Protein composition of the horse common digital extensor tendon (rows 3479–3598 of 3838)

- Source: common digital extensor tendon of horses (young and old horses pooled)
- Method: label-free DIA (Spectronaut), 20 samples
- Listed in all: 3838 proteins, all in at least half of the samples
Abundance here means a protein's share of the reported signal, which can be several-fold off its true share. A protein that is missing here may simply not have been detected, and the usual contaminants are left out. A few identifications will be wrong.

rank,gene,description,abundance (ppm),seen in
3479,IMPDH1,Inosine-5'-monophosphate dehydrogenase,5.5,15/20
3480,PTDSS1,Phosphatidylserine synthase,5.5,14/20
3481,GATM,Glycine amidinotransferase,5.5,11/20
3482,TGFBR3,Transforming growth factor beta receptor 3,5.5,19/20
3483,ACSS2,Propionate--CoA ligase,5.5,14/20
3484,DSP,Desmoplakin,5.5,10/20
3485,TM2D1,TM2 domain containing 1,5.5,15/20
3486,RCSD1,RCSD domain containing 1,5.5,15/20
3487,RFTN2,Raftlin family member 2,5.4,15/20
3488,ZBTB20,Zinc finger and BTB domain containing 20,5.4,15/20
3489,MRPL39,Mitochondrial ribosomal protein L39,5.4,12/20
3490,PEX19,Peroxisomal biogenesis factor 19,5.4,14/20
3491,PKN1,protein kinase C,5.4,19/20
3492,PELP1,"Proline, glutamate and leucine rich protein 1",5.4,16/20
3493,THBD,Thrombomodulin,5.4,11/20
3494,UBP1,Upstream binding protein 1,5.4,15/20
3495,C1QTNF7,C1q and TNF related 7,5.4,11/20
3496,ARMC8,Armadillo repeat-containing protein 8,5.4,13/20
3497,PPP1R21,Protein phosphatase 1 regulatory subunit 21,5.4,17/20
3498,NTPCR,"Nucleoside-triphosphatase, cancer-related",5.4,12/20
3499,MOB3A,MOB kinase activator 3A,5.3,14/20
3500,ENPP4,bis(5'-adenosyl)-triphosphatase,5.3,18/20
3501,GSPT2,G1 to S phase transition 2,5.3,17/20
3502,TPRKB,TP53RK binding protein,5.3,14/20
3503,LOC100070528,NADP-dependent oxidoreductase domain-containing protein,5.3,11/20
3504,KPNA1,Karyopherin subunit alpha 1,5.3,13/20
3505,CSNK2A2,Casein kinase 2 alpha 2,5.2,15/20
3506,CLDND1,Claudin domain containing 1,5.2,14/20
3507,USP12,ubiquitinyl hydrolase 1,5.2,11/20
3508,PAK1,non-specific serine/threonine protein kinase,5.2,16/20
3509,FBXL8,F-box and leucine rich repeat protein 8,5.2,10/20
3510,GOLM1,Golgi membrane protein 1,5.2,13/20
3511,IPO9,Importin 9,5.2,17/20
3512,SRRM1,Serine and arginine repetitive matrix 1,5.2,18/20
3513,CDC42BPA,non-specific serine/threonine protein kinase,5.2,16/20
3514,SNX8,Sorting nexin 8,5.2,15/20
3515,CTPS1,CTP synthase,5.2,14/20
3516,HDAC4,Histone deacetylase,5.2,15/20
3517,IDE,Insulin degrading enzyme,5.2,16/20
3518,GUCY1A1,Guanylate cyclase soluble subunit alpha-1,5.2,18/20
3519,NTAN1,N-terminal asparagine amidase,5.2,15/20
3520,GSDME,Gasdermin-E,5.1,13/20
3521,AAAS,Aladin WD repeat nucleoporin,5.1,10/20
3522,STAG1,Cohesin subunit SA,5.1,13/20
3523,VPS53,Vacuolar protein sorting-associated protein 53 homolog,5.1,14/20
3524,ENY2,Transcription and mRNA export factor ENY2,5.1,14/20
3525,TPP2,Tripeptidyl-peptidase 2,5.1,15/20
3526,SIN3A,SIN3 transcription regulator family member A,5.1,11/20
3527,SMNDC1,Survival of motor neuron-related-splicing factor 30,5.1,15/20
3528,CLCC1,Chloride channel CLIC-like protein 1,5.1,17/20
3529,CLPTM1,CLPTM1 regulator of GABA type A receptor forward trafficking,5.1,11/20
3530,RAB43,"RAB43, member RAS oncogene family",5.1,19/20
3531,LIG3,DNA ligase,5.1,11/20
3532,STK25,non-specific serine/threonine protein kinase,5.1,12/20
3533,PGGHG,Protein-glucosylgalactosylhydroxylysine glucosidase,5,10/20
3534,FDX2,"Ferredoxin-2, mitochondrial",5,14/20
3535,GK,glycerol kinase,5,12/20
3536,DYNLL1,Dynein light chain,5,14/20
3537,INPP4B,Inositol polyphosphate-4-phosphatase type II B,5,11/20
3538,USP47,Ubiquitin carboxyl-terminal hydrolase 47,5,12/20
3539,TERF2,Telomeric repeat binding factor 2,5,16/20
3540,DNAJC2,DnaJ homolog subfamily C member 2,5,14/20
3541,RARRES2,Retinoic acid receptor responder protein 2,5,11/20
3542,RDH14,Retinol dehydrogenase 14,5,11/20
3543,NIPSNAP3A,NIPSNAP domain-containing protein,5,14/20
3544,CLASP2,Cytoplasmic linker associated protein 2,5,13/20
3545,FER,Tyrosine-protein kinase,4.9,15/20
3546,ATP23,Mitochondrial inner membrane protease ATP23,4.9,15/20
3547,BID,BH3-interacting domain death agonist,4.9,16/20
3548,SLC2A3,"Solute carrier family 2, facilitated glucose transporter member 3",4.9,11/20
3549,PC,Pyruvate carboxylase,4.9,12/20
3550,TNFAIP8L3,TNF alpha induced protein 8 like 3,4.9,12/20
3551,ARMCX2,Armadillo repeat containing X-linked 2,4.9,15/20
3552,UNC119,Unc-119 lipid binding chaperone,4.9,13/20
3553,AGFG2,ArfGAP with FG repeats 2,4.9,15/20
3554,EIF2B2,Translation initiation factor eIF-2B subunit beta,4.9,18/20
3555,TNFAIP8L2,Tumor necrosis factor alpha-induced protein 8-like protein 2,4.9,13/20
3556,PDE2A,Phosphodiesterase,4.9,15/20
3557,GNG10,Guanine nucleotide-binding protein subunit gamma,4.9,12/20
3558,FAM20B,FAM20B glycosaminoglycan xylosylkinase,4.9,12/20
3559,SLAIN2,SLAIN motif family member 2,4.9,15/20
3560,PTPN12,protein-tyrosine-phosphatase,4.9,13/20
3561,HUWE1,HECT-type E3 ubiquitin transferase,4.9,20/20
3562,XPO7,Exportin 7,4.9,17/20
3563,NMI,N-myc and STAT interactor,4.9,10/20
3564,PSMB10,Proteasome subunit beta,4.9,17/20
3565,SLC16A1,Monocarboxylate transporter 1,4.9,19/20
3566,FHIP2A,FHF complex subunit HOOK interacting protein 2A,4.9,11/20
3567,EXOSC5,Exosome component 5,4.8,15/20
3568,TMEM179B,Transmembrane protein 179B,4.8,12/20
3569,IDS,Iduronate 2-sulfatase,4.8,11/20
3570,RNASE6,Ribonuclease A D1,4.8,11/20
3571,EXOSC1,Exosome component 1,4.8,10/20
3572,PTPRK,protein-tyrosine-phosphatase,4.8,17/20
3573,TMEM245,Transmembrane protein 245,4.8,12/20
3574,GOLGA3,Golgin A3,4.8,11/20
3575,SRC,Tyrosine-protein kinase,4.8,13/20
3576,VSIR,V-set immunoregulatory receptor,4.8,11/20
3577,TMEM63A,Transmembrane protein 63A,4.8,12/20
3578,CDC42BPB,non-specific serine/threonine protein kinase,4.8,13/20
3579,XRN2,5'-3' exoribonuclease,4.8,15/20
3580,CRISPLD2,Cysteine rich secretory protein LCCL domain containing 2,4.8,13/20
3581,PRUNE2,Protein prune homolog 2,4.8,10/20
3582,PROZ,"Protein Z, vitamin K dependent plasma glycoprotein",4.7,11/20
3583,RBCK1,RanBP-type and C3HC4-type zinc finger-containing protein 1,4.7,12/20
3584,RILPL1,RILP-like protein 1,4.7,10/20
3585,D2HGDH,"D-2-hydroxyglutarate dehydrogenase, mitochondrial",4.7,11/20
3586,A0A3Q2HS54,Cadherin domain-containing protein,4.7,12/20
3587,DNAJC13,DnaJ heat shock protein family (Hsp40) member C13,4.7,14/20
3588,KDM1A,Lysine-specific histone demethylase,4.7,13/20
3589,PLCB4,"1-phosphatidylinositol 4,5-bisphosphate phosphodiesterase",4.7,11/20
3590,FNBP1L,Formin-binding protein 1-like,4.7,12/20
3591,HSD11B1,11-beta-hydroxysteroid dehydrogenase 1,4.7,10/20
3592,CAMK1,Calcium/calmodulin dependent protein kinase I,4.7,14/20
3593,WDR89,WD repeat-containing protein 89,4.7,12/20
3594,USP48,Ubiquitin carboxyl-terminal hydrolase 48,4.7,15/20
3595,DQA,MHC class II DQ-alpha chain,4.7,10/20
3596,PPP1R18,Protein phosphatase 1 regulatory subunit 18,4.7,11/20
3597,OPLAH,"5-oxoprolinase, ATP-hydrolysing",4.6,12/20
3598,DYNLT1,Dynein light chain Tctex-type 1,4.6,17/20